**Homo sapiens DYNLT2B, Dynein light chain Tctex-type protein 2B**

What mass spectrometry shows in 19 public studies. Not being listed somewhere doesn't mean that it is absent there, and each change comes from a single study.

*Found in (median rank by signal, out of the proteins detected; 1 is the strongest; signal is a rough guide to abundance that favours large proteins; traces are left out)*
sperm — rank 1600 of 5000 (4 studies, 1400 to 3100)
neural progenitor cells — rank 3400 of 7500 (2 studies, 3400 to 3500)
urothelial cells (Homo sapiens with BK polyomavirus) — rank 4500 of 7500 (1 study)
urothelial cells — rank 4600 of 7500 (1 study)
HEK293 cells — rank 4700 of 7700 (1 study)
renal proximal tubular epithelial cells — rank 5000 of 7500 (1 study)
renal proximal tubular epithelial cells (Homo sapiens with BK polyomavirus) — rank 5000 of 7500 (1 study)
SH-SY5Y cells — rank 5800 of 9400 (1 study)
HT-29 cells — rank 5900 of 9400 (2 studies, 5700 to 6100)
PANC-1 cells — rank 5900 of 8600 (1 study)
Merkel cell carcinoma xenograft tumor (Homo sapiens with Mus musculus) — rank 7200 of 11000 (1 study)

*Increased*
human IMR90 lung fibroblasts; 8 uM Bortezomib (4 h) vs untreated, senescent cells: 1.7-fold (n=4)

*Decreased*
human HEK293T cells; chronic heat stress 39 °C for 1 day vs 37 °C, wild type: 1.5-fold (n=3)
human ReNcell neural stem cells differentiated into neurons; day 8 vs day 0 of neuronal induction, 3D culture: 1.5-fold (n=2)
human ReNcell neural stem cells differentiated into neurons; day 18 vs day 0 of neuronal induction, 3D culture: 1.9-fold (n=2)
human U251 glioblastoma cells under continuous temozolomide treatment; temozolomide for 6 days vs untreated: 1.6-fold (n=5)
human U251 glioblastoma cells under continuous temozolomide treatment; temozolomide for 10 days vs untreated: 1.8-fold (n=5)

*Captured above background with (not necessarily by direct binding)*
anti-GFP pull-downs from human hTERT-RPE1 WDR34-knockout cells stably expressing GFP-tagged proteins; GFP-WDR34 full-length pull-down vs GFP alone: 5.1-fold (n=2)
anti-GFP pull-downs from human hTERT-RPE1 WDR34-knockout cells stably expressing GFP-tagged proteins; GFP-WDR34-Q158* pull-down vs GFP alone: 5.3-fold (n=2)
GFP-trap pull-downs from human RPE1 WDR34-knockout cells stably expressing GFP-tagged proteins, after DSP cross-linking; GFP-WDR34 wild type pull-down vs GFP alone: 11-fold (n=3)
GFP-Trap pull-downs from human RPE1 WDR34 knockout cells stably expressing GFP-tagged proteins; GFP-WDR34 wild type pull-down vs GFP alone: 5.7-fold (n=2)